Proteins co-purifying with tagged DDX6 from human HEK293T cells, compared with empty-vector control purifications

DDX6 is a DEAD-box RNA helicase concentrated in processing bodies (P-bodies), where it represses translation and helps degrade target mRNAs. Human HEK293T cells were transfected with tagged DDX6 or with an empty vector, and lysates were purified on Strep-Tactin beads to capture the bait and its associated proteins. The study focuses on how cAMP signalling and the E3 ligase praja2 regulate DDX6 through non-proteolytic ubiquitylation; this comparison concerns untreated cells only.

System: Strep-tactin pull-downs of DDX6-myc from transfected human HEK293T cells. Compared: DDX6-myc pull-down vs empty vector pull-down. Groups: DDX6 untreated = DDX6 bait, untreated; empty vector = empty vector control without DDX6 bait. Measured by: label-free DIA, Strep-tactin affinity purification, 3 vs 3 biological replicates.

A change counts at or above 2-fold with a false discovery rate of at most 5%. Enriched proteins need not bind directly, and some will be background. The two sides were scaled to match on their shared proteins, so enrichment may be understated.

Of 1302 proteins compared, 6 were enriched.

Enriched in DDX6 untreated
* DDX6: 170×, 3/3 agree, q=2e-10
* ATXN2: 120×, 3/3 agree, q=4e-09
* NUFIP2: 53×, 3/3 agree, q=2e-10
* ATXN2L: 50×, 3/3 agree, q=1e-09
* LSM12: 30×, 3/3 agree, q=3e-08
* ACAD11: 4.7×, 3/3 agree, q=0.01

Besides the DDX6 bait itself, the most enriched proteins are ataxin-2, its paralogue ataxin-2-like, the ataxin-2 binding partner LSM12 and NUFIP2, all of which belong to RNA-granule and translational-control complexes known to associate with DDX6. Because the bait was overexpressed and no nuclease treatment is described, some partners may co-purify indirectly through shared RNA or larger complexes rather than by direct binding.